# Candida albicans Dolichyl-diphosphooligosaccharide--protein glycosyltransferase subunit STT3 (STT3)

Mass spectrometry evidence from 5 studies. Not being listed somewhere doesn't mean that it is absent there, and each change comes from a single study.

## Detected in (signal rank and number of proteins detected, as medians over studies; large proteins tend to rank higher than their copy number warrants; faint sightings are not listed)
cultured cells: rank 1200 of 3600 (3 studies, 900 to 1300)
bone marrow-derived macrophages (Mus musculus with Candida albicans): rank 3200 of 9300 (1 study)

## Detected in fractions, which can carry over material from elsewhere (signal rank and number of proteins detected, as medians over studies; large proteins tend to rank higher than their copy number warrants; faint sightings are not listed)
cultured cells, mitochondria: rank 320 of 2000 (1 study)

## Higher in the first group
Spider medium vs YNB minimal medium [Candida albicans SC5314 cells]: 1.7× (n=4)